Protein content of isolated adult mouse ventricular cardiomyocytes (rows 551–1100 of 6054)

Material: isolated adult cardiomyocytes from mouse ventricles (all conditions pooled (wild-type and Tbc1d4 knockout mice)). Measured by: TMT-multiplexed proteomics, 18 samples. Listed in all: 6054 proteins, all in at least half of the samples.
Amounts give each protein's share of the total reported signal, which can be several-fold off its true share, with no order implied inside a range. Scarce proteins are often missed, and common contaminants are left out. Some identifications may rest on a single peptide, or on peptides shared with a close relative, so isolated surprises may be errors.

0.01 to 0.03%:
Alanine--tRNA ligase, cytoplasmic (Aars1); ATP-binding cassette sub-family B member 10, mitochondrial (Abcb10); Mitochondrial potassium channel ATP-binding subunit (Abcb8); ATP-binding cassette sub-family C member 9 (Abcc9); ATP-binding cassette sub-family D member 3 (Abcd3); ATP-binding cassette sub-family E member 1 (Abce1); ATP-binding cassette sub-family F member 1 (Abcf1); sn-1-specific diacylglycerol lipase ABHD11 (Abhd11); Costars family protein ABRACL (Abracl); 3-ketoacyl-CoA thiolase A, peroxisomal (Acaa1a); Acyl-CoA dehydrogenase family member 11 (Acad11); Acyl-coenzyme A thioesterase 9, mitochondrial (Acot9); Peroxisomal acyl-coenzyme A oxidase 1 (Acox1); Malonate--CoA ligase ACSF3, mitochondrial (Acsf3); Actin, alpha skeletal muscle (Acta1); Beta-actin-like protein 2 (Actbl2); Actin-related protein 2 (Actr2); Actin-related protein 3 (Actr3); Acylphosphatase-1 (Acyp1); Acylphosphatase-2 (Acyp2); Hydroxyacid-oxoacid transhydrogenase, mitochondrial (Adhfe1); Afadin (Afdn); Acylglycerol kinase, mitochondrial (Agk); Adenosylhomocysteinase (Ahcy); Activator of 90 kDa heat shock protein ATPase homolog 1 (Ahsa1).
A-kinase anchor protein 1, mitochondrial (Akap1); A-kinase anchor protein 9 (Akap9); Delta-aminolevulinic acid dehydratase (Alad); Albumin (Alb); Aldehyde dehydrogenase X, mitochondrial (Aldh1b1); Mitochondrial 10-formyltetrahydrofolate dehydrogenase (Aldh1l2); Aldehyde dehydrogenase family 3 member A2 (Aldh3a2); Alpha-aminoadipic semialdehyde dehydrogenase (Aldh7a1); 4-trimethylaminobutyraldehyde dehydrogenase (Aldh9a1); Alpha-methylacyl-CoA racemase (Amacr); AMP deaminase 3 (Ampd3); Ankyrin-3 (Ank3); Ankyrin repeat domain-containing protein 1 (Ankrd1); Annexin A3 (Anxa3); Annexin A4 (Anxa4); AP-1 complex subunit beta-1 (Ap1b1); Methylthioribulose-1-phosphate dehydratase (Apip); Adipocyte plasma membrane-associated protein (Apmap); C->U-editing enzyme APOBEC-2 (Apobec2); Coatomer subunit delta (Arcn1); Actin-related protein 2/3 complex subunit 1A (Arpc1a); Actin-related protein 2/3 complex subunit 2 (Arpc2); Actin-related protein 2/3 complex subunit 5-like protein (Arpc5l); Arsenite methyltransferase (As3mt); Aspartyl/asparaginyl beta-hydroxylase (Asph).
Isoaspartyl peptidase/L-asparaginase (Asrgl1); Copper transport protein ATOX1 (Atox1); Sodium/potassium-transporting ATPase subunit alpha-4 (Atp1a4); Plasma membrane calcium-transporting ATPase 1 (Atp2b1); ATP synthase F(1) complex subunit epsilon, mitochondrial (Atp5f1e); ATP synthase mitochondrial F1 complex assembly factor 1 (Atpaf1); BAG family molecular chaperone regulator 2 (Bag2); Basal cell adhesion molecule (Bcam); B-cell receptor-associated protein 31 (Bcap31); Bcl-2-like protein 13 (Bcl2l13); Mitochondrial chaperone BCS1 (Bcs1l); Bleomycin hydrolase (Blmh); 3'(2'),5'-bisphosphate nucleotidase 1 (Bpnt1); Basigin (Bsg); eIF5-mimic protein 1 (Bzw2); Calcyclin-binding protein (Cacybp); Calumenin (Calu); Calcium/calmodulin-dependent protein kinase type II subunit delta (Camk2d); Cullin-associated NEDD8-dissociated protein 1 (Cand1); Cullin-associated NEDD8-dissociated protein 2 (Cand2); Adenylyl cyclase-associated protein 2 (Cap2); Calpain-2 catalytic subunit (Capn2); Caprin-1 (Caprin1); Probable cysteine--tRNA ligase, mitochondrial (Cars2); Calpastatin (Cast).
Carbonyl reductase [NADPH] 1 (Cbr1); Coiled-coil domain-containing protein 90B, mitochondrial (Ccdc90b); Hsp90 co-chaperone Cdc37 (Cdc37); Cysteine and histidine-rich domain-containing protein 1 (Chordc1); Cytoskeleton-associated protein 4 (Ckap4); CLIP-associating protein 1 (Clasp1); Mitochondrial disaggregase (Clpb); ATP-dependent clpX-like chaperone, mitochondrial (Clpx); Carboxymethylenebutenolidase homolog (Cmbl); UMP-CMP kinase (Cmpk1); Cytosolic non-specific dipeptidase (Cndp2); COP9 signalosome complex subunit 2 (Cops2); COP9 signalosome complex subunit 4 (Cops4); COP9 signalosome complex subunit 5 (Cops5); Ubiquinone biosynthesis O-methyltransferase, mitochondrial (Coq3); Ubiquinone biosynthesis monooxygenase COQ6, mitochondrial (Coq6); NADPH-dependent 3-demethoxyubiquinone 3-hydroxylase, mitochondrial (Coq7); Oxygen-dependent coproporphyrinogen-III oxidase, mitochondrial (Cpox); Quinone oxidoreductase (Cryz); Cold shock domain-containing protein E1 (Csde1); Cystatin-B (Cstb); Lysosomal protective protein (Ctsa); Cullin-1 (Cul1); Cullin-2 (Cul2); NADH-cytochrome b5 reductase 1 (Cyb5r1).
NADH-cytochrome b5 reductase 3 (Cyb5r3); Acyl-CoA-binding protein (Dbi); ATP-dependent RNA helicase DDX19A (Ddx19a); Probable ATP-dependent RNA helicase DDX5 (Ddx5); D-glutamate cyclase, mitochondrial (Dglucy); Dihydroorotate dehydrogenase (quinone), mitochondrial (Dhodh); Dehydrogenase/reductase SDR family member 1 (Dhrs1); Dehydrogenase/reductase SDR family member 7 (Dhrs7); Dehydrogenase/reductase SDR family member 7C (Dhrs7c); Disks large homolog 1 (Dlg1); DnaJ homolog subfamily A member 2 (Dnaja2); DnaJ homolog subfamily B member 4 (Dnajb4); DnaJ homolog subfamily C member 11 (Dnajc11); DnaJ homolog subfamily C member 28 (Dnajc28); Dynamin-2 (Dnm2); Aspartyl aminopeptidase (Dnpep); Dihydropyrimidinase-related protein 2 (Dpysl2); Desmoglein-2 (Dsg2); Destrin (Dstn); Dystrobrevin alpha (Dtna); Cytoplasmic dynein 1 light intermediate chain 1 (Dync1li1); Enoyl-CoA hydratase domain-containing protein 3, mitochondrial (Echdc3); Proteasome adapter and scaffold protein ECM29 (Ecpas); Elongation factor 1-beta (Eef1b); 116 kDa U5 small nuclear ribonucleoprotein component (Eftud2).
EH domain-binding protein 1-like protein 1 (Ehbp1l1); Eukaryotic translation initiation factor 3 subunit B (Eif3b); Eukaryotic translation initiation factor 3 subunit C (Eif3c); Eukaryotic translation initiation factor 3 subunit G (Eif3g); Eukaryotic translation initiation factor 3 subunit J-A (Eif3j1); Eukaryotic translation initiation factor 3 subunit L (Eif3l); Eukaryotic initiation factor 4A-I (Eif4a1); Eukaryotic translation initiation factor 4B (Eif4b); Eukaryotic translation initiation factor 4 gamma 2 (Eif4g2); Eukaryotic translation initiation factor 5B (Eif5b); Elongin-B (Elob); Echinoderm microtubule-associated protein-like 1 (Eml1); Gamma-enolase (Eno2); Erlin-2 (Erlin2); S-formylglutathione hydrolase (Esd); Eukaryotic peptide chain release factor subunit 1 (Etf1); Persulfide dioxygenase ETHE1, mitochondrial (Ethe1); Ezrin (Ezr); Oxaloacetate tautomerase FAHD1, mitochondrial (Fahd1); Oxaloacetate tautomerase Fahd2a, mitochondrial (Fahd2a); Protein FAM162A (Fam162a); Phenylalanine--tRNA ligase beta subunit (Farsb); F-box only protein 40 (Fbxo40); Fermitin family homolog 2 (Fermt2); FH1/FH2 domain-containing protein 3 (Fhod3).
Filamin-A-interacting protein 1 (Filip1); Peptidyl-prolyl cis-trans isomerase FKBP3 (Fkbp3); Protein flightless-1 homolog (Flii); Filamin-A (Flna); Flotillin-1 (Flot1); Flotillin-2 (Flot2); Fructosamine-3-kinase (Fn3k); FUN14 domain-containing protein 2 (Fundc2); RNA-binding protein FXR1 (Fxr1); Trifunctional purine biosynthetic protein adenosine-3 (Gart); Glutamyl-tRNA(Gln) amidotransferase subunit B, mitochondrial (Gatb); 1,4-alpha-glucan-branching enzyme (Gbe1); Stalled ribosome sensor GCN1 (Gcn1); Glycine cleavage system H protein, mitochondrial (Gcsh); Rab GDP dissociation inhibitor alpha (Gdi1); Ribosome-releasing factor 2, mitochondrial (Gfm2); GTPase IMAP family member 4 (Gimap4); Glycerol kinase (Gk); Golgi apparatus protein 1 (Glg1); Glutaredoxin-1 (Glrx); Glutaredoxin-3 (Glrx3); Glutaredoxin-related protein 5, mitochondrial (Glrx5); GMP synthase [glutamine-hydrolyzing] (Gmps); Golgin subfamily A member 3 (Golga3); Glycerophosphocholine phosphodiesterase GPCPD1 (Gpcpd1).
Glycerol-3-phosphate dehydrogenase [NAD(+)], cytoplasmic (Gpd1); Glycerol-3-phosphate dehydrogenase, mitochondrial (Gpd2); Glyoxylate reductase/hydroxypyruvate reductase (Grhpr); GRIP1-associated protein 1 (Gripap1); G-rich sequence factor 1 (Grsf1); Eukaryotic peptide chain release factor GTP-binding subunit ERF3A (Gspt1); Glutathione reductase, mitochondrial (Gsr); Glutathione synthetase (Gss); Glutathione S-transferase A4 (Gsta4); Glutathione S-transferase Mu 5 (Gstm5); Glutathione S-transferase Mu 7 (Gstm7); Maleylacetoacetate isomerase (Gstz1); Translation factor Guf1, mitochondrial (Guf1); Glycogenin-1 (Gyg1); Glycogen [starch] synthase, muscle (Gys1); Histone H1.2 (H1-2); Histone H1.5 (H1-5); Histone H2B type 2-B (H2bc18); Holocytochrome c-type synthase (Hccs); Hepatoma-derived growth factor (Hdgf); Haloacid dehalogenase-like hydrolase domain-containing protein 2 (Hdhd2); E3 ubiquitin-protein ligase HECTD1 (Hectd1); Protein-cysteine N-palmitoyltransferase HHAT-like protein (Hhatl); Adenosine 5'-monophosphoramidase HINT2 (Hint2); High mobility group protein HMG-I/HMG-Y (Hmga1).
High mobility group protein B1 (Hmgb1); Non-histone chromosomal protein HMG-17 (Hmgn2); Heme oxygenase 2 (Hmox2); Heterogeneous nuclear ribonucleoprotein A1 (Hnrnpa1); Heterogeneous nuclear ribonucleoprotein A3 (Hnrnpa3); Heterogeneous nuclear ribonucleoprotein A/B (Hnrnpab); Heterogeneous nuclear ribonucleoproteins C1/C2 (Hnrnpc); Heterogeneous nuclear ribonucleoprotein D0 (Hnrnpd); Heterogeneous nuclear ribonucleoprotein L (Hnrnpl); Heterogeneous nuclear ribonucleoprotein M (Hnrnpm); Heterogeneous nuclear ribonucleoprotein U (Hnrnpu); Heterogeneous nuclear ribonucleoprotein U-like protein 2 (Hnrnpul2); Heterochromatin protein 1-binding protein 3 (Hp1bp3); (3R)-3-hydroxyacyl-CoA dehydrogenase (Hsd17b8); Heat shock 70 kDa protein 12B (Hspa12b); Heat shock protein beta-2 (Hspb2); Heat shock protein beta-6 (Hspb6); Heat shock protein beta-7 (Hspb7); Basement membrane-specific heparan sulfate proteoglycan core protein (Hspg2); E3 ubiquitin-protein ligase HUWE1 (Huwe1); Hypoxia up-regulated protein 1 (Hyou1); Isoleucine--tRNA ligase, cytoplasmic (Iars1); Insulin-degrading enzyme (Ide); Cation-independent mannose-6-phosphate receptor (Igf2r); Interleukin enhancer-binding factor 3 (Ilf3).
Scaffold protein ILK (Ilk); Inositol monophosphatase 1 (Impa1); Inositol polyphosphate-5-phosphatase A (Inpp5a); Phosphatidylinositol 3,4,5-trisphosphate 5-phosphatase 2 (Inppl1); Importin-5 (Ipo5); Ras GTPase-activating-like protein IQGAP1 (Iqgap1); Isochorismatase domain-containing protein 1 (Isoc1); Integrin alpha-7 (Itga7); Integrin beta-1 (Itgb1); Importin subunit beta-1 (Kpnb1); Kynurenine--oxoglutarate transaminase 1 (Kyat1); Kynurenine--oxoglutarate transaminase 3 (Kyat3); L-2-hydroxyglutarate dehydrogenase, mitochondrial (L2hgdh); Serine beta-lactamase-like protein LACTB, mitochondrial (Lactb); Laminin subunit alpha-5 (Lama5); Leucine--tRNA ligase, cytoplasmic (Lars1); Probable leucine--tRNA ligase, mitochondrial (Lars2); Lysocardiolipin acyltransferase 1 (Lclat1); LIM and senescent cell antigen-like-containing domain protein 1 (Lims1); Protein ERGIC-53 (Lman1); Vesicular integral-membrane protein VIP36 (Lman2); Lamin-B2 (Lmnb2); Leucyl-cystinyl aminopeptidase (Lnpep); Lipoprotein lipase (Lpl); Alpha-2-macroglobulin receptor-associated protein (Lrpap1).
Leukotriene A-4 hydrolase (Lta4h); LYR motif-containing protein 4 (Lyrm4); Complex III assembly factor LYRM7 (Lyrm7); Protein LZIC (Lzic); ADP-ribose glycohydrolase MACROD1 (Macrod1); Core histone macro-H2A.1 (Macroh2a1); MAP kinase-activated protein kinase 2 (Mapkapk2); Microtubule-associated protein RP/EB family member 2 (Mapre2); Microtubule-associated protein tau (Mapt); Matrin-3 (Matr3); Malonyl-CoA-acyl carrier protein transacylase, mitochondrial (Mcat); Methylmalonyl-CoA epimerase, mitochondrial (Mcee); Multiple coagulation factor deficiency protein 2 homolog (Mcfd2); Mitochondrial calcium uniporter regulator 1 (Mcur1); Methionine aminopeptidase 2 (Metap2); Mitofusin-2 (Mfn2); Transport and Golgi organization protein 1 homolog (Mia3); MICOS complex subunit MIC13 (Micos13); Macrophage migration inhibitory factor (Mif); Mitochondrial intermediate peptidase (Mipep); Muscular LMNA-interacting protein (Mlip); Methylmalonic aciduria type A homolog, mitochondrial (Mmaa); Corrinoid adenosyltransferase MMAB (Mmab); Large ribosomal subunit protein uL1m (Mrpl1); Large ribosomal subunit protein uL11m (Mrpl11).
Large ribosomal subunit protein bL12m (Mrpl12); Large ribosomal subunit protein uL13m (Mrpl13); Large ribosomal subunit protein uL15m (Mrpl15); Large ribosomal subunit protein bL19m (Mrpl19); Large ribosomal subunit protein uL2m (Mrpl2); Large ribosomal subunit protein uL3m (Mrpl3); Large ribosomal subunit protein mL37 (Mrpl37); Large ribosomal subunit protein mL53 (Mrpl53); Small ribosomal subunit protein mS27 (Mrps27); Large ribosomal subunit protein mL65 (Mrps30); Small ribosomal subunit protein mS31 (Mrps31); Small ribosomal subunit protein mS35 (Mrps35); Small ribosomal subunit protein uS5m (Mrps5); Small ribosomal subunit protein uS7m (Mrps7); Small ribosomal subunit protein uS9m (Mrps9); Mitochondrial peptide methionine sulfoxide reductase (Msra); Methionine-R-sulfoxide reductase B2, mitochondrial (Msrb2); NADH-ubiquinone oxidoreductase chain 2 (mt-Nd2); Transcription termination factor 2, mitochondrial (Mterf2); Mitochondrial fission process protein 1 (Mtfp1); Translation initiation factor IF-2, mitochondrial (Mtif2); Myotubularin (Mtm1); Mitochondrial transcription rescue factor 1 (Mtres1); Myosin-3 (Myh3); Myosin-7B (Myh7b).
Unconventional myosin-Ic (Myo1c); Unconventional myosin-Id (Myo1d); Myopalladin (Mypn); NAD kinase 2, mitochondrial (Nadk2); Nucleosome assembly protein 1-like 4 (Nap1l4); ATP-dependent (S)-NAD(P)H-hydrate dehydratase (Naxd); NAD(P)H-hydrate epimerase (Naxe); NADH dehydrogenase [ubiquinone] 1 alpha subcomplex subunit 11 (Ndufa11); Complex I intermediate-associated protein 30, mitochondrial (Ndufaf1); NADH dehydrogenase [ubiquinone] 1 alpha subcomplex assembly factor 2 (Ndufaf2); Arginine-hydroxylase NDUFAF5, mitochondrial (Ndufaf5); NADH dehydrogenase [ubiquinone] 1 beta subcomplex subunit 8, mitochondrial (Ndufb8); E3 ubiquitin-protein ligase NEDD4 (Nedd4); Na(+)/H(+) exchange regulatory cofactor NHE-RF2 (Nherf2); NHL repeat-containing protein 2 (Nhlrc2); Omega-amidase NIT2 (Nit2); Nicotinamide/nicotinic acid mononucleotide adenylyltransferase 3 (Nmnat3); Non-POU domain-containing octamer-binding protein (Nono); Nucleophosmin (Npm1); NAD(P)H dehydrogenase [quinone] 1 (Nqo1); Vesicle-fusing ATPase (Nsf); NSFL1 cofactor p47 (Nsfl1c); Nucleobindin-1 (Nucb1); Nuclear migration protein nudC (Nudc); Nuclear mitotic apparatus protein 1 (Numa1).
Nuclear pore complex protein Nup93 (Nup93); Nuclear transport factor 2 (Nutf2); OCIA domain-containing protein 1 (Ociad1); Obg-like ATPase 1 (Ola1); Metalloendopeptidase OMA1, mitochondrial (Oma1); 5-oxoprolinase (Oplah); Oxysterol-binding protein 1 (Osbp); Oxidoreductase NAD-binding domain-containing protein 1 (Oxnad1); 3-oxoacyl-[acyl-carrier-protein] synthase, mitochondrial (Oxsm); Serine/threonine-protein kinase OSR1 (Oxsr1); Proliferation-associated protein 2G4 (Pa2g4); Polyadenylate-binding protein 1 (Pabpc1); Protein kinase C and casein kinase II substrate protein 3 (Pacsin3); Platelet-activating factor acetylhydrolase IB subunit beta (Pafah1b1); Serine/threonine-protein kinase PAK 2 (Pak2); Palladin (Palld); Palmdelphin (Palmd); Protein PALS2 (Pals2); 4'-phosphopantetheine phosphatase (Pank4); Poly [ADP-ribose] polymerase 1 (Parp1); Poly(rC)-binding protein 1 (Pcbp1); Protein-L-isoaspartate(D-aspartate) O-methyltransferase (Pcmt1); Prenylcysteine oxidase 1 (Pcyox1); Protein disulfide-isomerase A4 (Pdia4); [Pyruvate dehydrogenase (acetyl-transferring)] kinase isozyme 1, mitochondrial (Pdk1).
[Pyruvate dehydrogenase (acetyl-transferring)] kinase isozyme 4, mitochondrial (Pdk4); PDZ and LIM domain protein 1 (Pdlim1); [Pyruvate dehydrogenase [acetyl-transferring]]-phosphatase 1, mitochondrial (Pdp1); Pyruvate dehydrogenase phosphatase regulatory subunit, mitochondrial (Pdpr); PGC-1 and ERR-induced regulator in muscle protein 1 (Perm1); 6-phosphofructo-2-kinase/fructose-2,6-bisphosphatase 2 (Pfkfb2); ATP-dependent 6-phosphofructokinase, liver type (Pfkl); ATP-dependent 6-phosphofructokinase, platelet type (Pfkp); Phosphoglycerate mutase 1 (Pgam1); 6-phosphogluconolactonase (Pgls); Glycerol-3-phosphate phosphatase (Pgp); Phosphatidylinositol 4-kinase alpha (Pi4ka); Phospholipase A-2-activating protein (Plaa); Perilipin-3 (Plin3); Pyridoxal phosphate homeostasis protein (Plpbp); Plastin-3 (Pls3); Mitochondrial-processing peptidase subunit beta (Pmpcb); Polymerase delta-interacting protein 2 (Poldip2); Popeye domain-containing protein 1 (Popdc1); NADPH--cytochrome P450 reductase (Por); Peptidyl-prolyl cis-trans isomerase D (Ppid); Protein phosphatase methylesterase 1 (Ppme1); Protein phosphatase 1 regulatory subunit 12A (Ppp1r12a); Protein phosphatase 1 regulatory subunit 7 (Ppp1r7); Serine/threonine-protein phosphatase 5 (Ppp5c).
Proline dehydrogenase 1, mitochondrial (Prodh); Prolyl-tRNA synthetase associated domain-containing protein 1 (Prorsd1); Pre-mRNA-processing-splicing factor 8 (Prpf8); Prostamide/prostaglandin F synthase (Prxl2b); Proteasome subunit alpha type-1 (Psma1); Proteasome subunit alpha type-2 (Psma2); Proteasome subunit alpha type-4 (Psma4); Proteasome subunit alpha type-5 (Psma5); Proteasome subunit alpha type-6 (Psma6); Proteasome subunit alpha type-7 (Psma7); 26S proteasome regulatory subunit 4 (Psmc1); 26S proteasome regulatory subunit 6A (Psmc3); 26S proteasome regulatory subunit 6B (Psmc4); 26S proteasome regulatory subunit 8 (Psmc5); 26S proteasome regulatory subunit 10B (Psmc6); 26S proteasome non-ATPase regulatory subunit 11 (Psmd11); 26S proteasome non-ATPase regulatory subunit 12 (Psmd12); 26S proteasome non-ATPase regulatory subunit 13 (Psmd13); 26S proteasome non-ATPase regulatory subunit 4 (Psmd4); 26S proteasome non-ATPase regulatory subunit 6 (Psmd6); Proteasome activator complex subunit 1 (Psme1); Small ribosomal subunit protein mS39 (Ptcd3); Prostaglandin reductase-3 (Ptgr3); UPF0598 protein C8orf82 homolog (Q8VE95); Glutamine--tRNA ligase (Qars1).
Glutamyl-tRNA(Gln) amidotransferase subunit A, mitochondrial (Qrsl1); Ras-related protein Rab-10 (Rab10); Ras-related protein Rab-18 (Rab18); Ras-related protein Rab-1B (Rab1b); Ras-related protein Rab-7a (Rab7a); GTP-binding nuclear protein Ran (Ran); E3 SUMO-protein ligase RanBP2 (Ranbp2); Radixin (Rdx); Receptor expression-enhancing protein 5 (Reep5); Mitochondrial Rho GTPase 2 (Rhot2); Regulator of microtubule dynamics protein 1 (Rmdn1); Aminopeptidase B (Rnpep); Rho-associated protein kinase 2 (Rock2); Large ribosomal subunit protein uL16 (Rpl10); Large ribosomal subunit protein uL1 (Rpl10a); Large ribosomal subunit protein uL5 (Rpl11); Large ribosomal subunit protein uL11 (Rpl12); Large ribosomal subunit protein eL14 (Rpl14); Large ribosomal subunit protein eL18 (Rpl18); Large ribosomal subunit protein eL20 (Rpl18a); Large ribosomal subunit protein eL21 (Rpl21); Large ribosomal subunit protein uL23 (Rpl23a); Large ribosomal subunit protein uL15 (Rpl27a); Large ribosomal subunit protein eL28 (Rpl28); Large ribosomal subunit protein uL3 (Rpl3).
Large ribosomal subunit protein eL30 (Rpl30); Large ribosomal subunit protein eL31 (Rpl31); Large ribosomal subunit protein eL32 (Rpl32); Large ribosomal subunit protein eL33 (Rpl35a); Large ribosomal subunit protein eL36 (Rpl36); Large ribosomal subunit protein eL43 (Rpl37a); Large ribosomal subunit protein eL38 (Rpl38); Large ribosomal subunit protein eL6 (Rpl6); Large ribosomal subunit protein eL8 (Rpl7a); Large ribosomal subunit protein uL6 (Rpl9); Dolichyl-diphosphooligosaccharide--protein glycosyltransferase subunit 1 (Rpn1); Small ribosomal subunit protein eS10 (Rps10); Small ribosomal subunit protein uS17 (Rps11); Small ribosomal subunit protein eS12 (Rps12); Small ribosomal subunit protein uS15 (Rps13); Small ribosomal subunit protein uS8 (Rps15a); Small ribosomal subunit protein eS17 (Rps17); Small ribosomal subunit protein uS13 (Rps18); Small ribosomal subunit protein uS12 (Rps23); Small ribosomal subunit protein eS25 (Rps25); Ubiquitin-ribosomal protein eS31 fusion protein (Rps27a); Small ribosomal subunit protein eS7 (Rps7); Small ribosomal subunit protein eS8 (Rps8); Small ribosomal subunit protein uS2 (Rpsa); Ras suppressor protein 1 (Rsu1).
RNA-splicing ligase RtcB homolog (Rtcb); RNA transcription, translation and transport factor protein (RTRAF); Phosphatidylinositol-3-phosphatase SAC1 (Sacm1l); Ribosome maturation protein SBDS (Sbds); Saccharopine dehydrogenase-like oxidoreductase (Sccpdh); Protein SCO1 homolog, mitochondrial (Sco1); Protein transport protein Sec31A (Sec31a); Septin-7 (Septin7); SERPINE1 mRNA-binding protein 1 (Serbp1); Serine hydrolase-like protein (Serhl); Splicing factor, proline- and glutamine-rich (Sfpq); Beta-sarcoglycan (Sgcb); Delta-sarcoglycan (Sgcd); Serine hydroxymethyltransferase, cytosolic (Shmt1); Serine hydroxymethyltransferase, mitochondrial (Shmt2); NAD-dependent protein deacylase sirtuin-5, mitochondrial (Sirt5); S-phase kinase-associated protein 1 (Skp1); Sickle tail protein (Skt); Solute carrier family 12 member 7 (Slc12a7); ADP/ATP translocase 4 (Slc25a31); Mitochondrial coenzyme A transporter SLC25A42 (Slc25a42); Long-chain fatty acid transport protein 1 (Slc27a1); SRA stem-loop-interacting RNA-binding protein, mitochondrial (Slirp); STE20-like serine/threonine-protein kinase (Slk); Structural maintenance of chromosomes protein 1A (Smc1a).
Small muscular protein (Smpx); Staphylococcal nuclease domain-containing protein 1 (Snd1); U5 small nuclear ribonucleoprotein 200 kDa helicase (Snrnp200); Alpha-1-syntrophin (Snta1); C-Jun-amino-terminal kinase-interacting protein 4 (Spag9); Sepiapterin reductase (Spr); SPRY domain-containing protein 4 (Spryd4); Spectrin alpha chain, erythrocytic 1 (Spta1); Sulfide:quinone oxidoreductase, mitochondrial (Sqor); Signal recognition particle subunit SRP54 (Srp54); Signal recognition particle receptor subunit alpha (Srpra); Lupus La protein homolog (Ssb); Signal transducer and activator of transcription 3 (Stat3); Serine-threonine kinase receptor-associated protein (Strap); SUN domain-containing protein 2 (Sun2); Sulfite oxidase, mitochondrial (Suox); ATP-dependent RNA helicase SUPV3L1, mitochondrial (Supv3l1); Heterogeneous nuclear ribonucleoprotein Q (Syncrip); Nesprin-1 (Syne1); Transforming acidic coiled-coil-containing protein 2 (Tacc2); Translational activator of cytochrome c oxidase 1 (Taco1); Transgelin-2 (Tagln2); Transaldolase (Taldo1); Transport and Golgi organization 2 homolog (Tango2); Threonine--tRNA ligase 1, cytoplasmic (Tars1).
Threonine--tRNA ligase, mitochondrial (Tars2); FAST kinase domain-containing protein 4 (Tbrg4); Telethonin (Tcap); Transferrin receptor protein 1 (Tfrc); Thimet oligopeptidase (Thop1); Mitochondrial import inner membrane translocase subunit Tim13 (Timm13); Mitochondrial import inner membrane translocase subunit TIM50 (Timm50); Mitochondrial import inner membrane translocase subunit Tim9 (Timm9); Tight junction protein 1 (Tjp1); Transketolase (Tkt); Transmembrane emp24 domain-containing protein 10 (Tmed10); Voltage-gated monoatomic cation channel TMEM109 (Tmem109); Transmembrane protein 143 (Tmem143); Trimethyllysine dioxygenase, mitochondrial (Tmlhe); DNA topoisomerase 2-beta (Top2b); Tropomyosin alpha-4 chain (Tpm4); Trafficking kinesin-binding protein 1 (Trak1); Cdc42-interacting protein 4 (Trip10); tRNA methyltransferase 10 homolog C (Trmt10c); Mitochondrial tRNA-specific 2-thiouridylase 1 (Trmu); Thiosulfate sulfurtransferase (Tst); Tubulin alpha-8 chain (Tuba8); Thioredoxin, mitochondrial (Txn2); Thioredoxin-like protein 1 (Txnl1); Thioredoxin reductase 1, cytoplasmic (Txnrd1).
NEDD8-activating enzyme E1 catalytic subunit (Uba3); Ubiquitin-conjugating enzyme E2 K (Ube2k); Ubiquitin-conjugating enzyme E2 N (Ube2n); Ubiquitin-protein ligase E3A (Ube3a); E3 ubiquitin-protein ligase UBR4 (Ubr4); Ubiquitin carboxyl-terminal hydrolase isozyme L3 (Uchl3); UDP-glucose:glycoprotein glucosyltransferase 1 (Uggt1); Regulator of nonsense transcripts 1 (Upf1); Ubiquinol-cytochrome c reductase complex assembly factor 1 (Uqcc1); Cytochrome b-c1 complex subunit 9 (Uqcr10); General vesicular transport factor p115 (Uso1); Ubiquitin carboxyl-terminal hydrolase 14 (Usp14); Ubiquitin carboxyl-terminal hydrolase 15 (Usp15); Ubiquitin carboxyl-terminal hydrolase 47 (Usp47); Vesicle-associated membrane protein-associated protein A (Vapa); Valine--tRNA ligase (Vars1); Intermembrane lipid transfer protein VPS13A (Vps13a); Vacuolar protein sorting-associated protein 35 (Vps35); Vacuolar protein-sorting-associated protein 36 (Vps36); von Willebrand factor A domain-containing protein 5A (Vwa5a); Tryptophan--tRNA ligase, cytoplasmic (Wars1); Xanthine dehydrogenase/oxidase (Xdh); ATP-dependent zinc metalloprotease YME1L1 (Yme1l1); 14-3-3 protein gamma (Ywhag); 14-3-3 protein eta (Ywhah).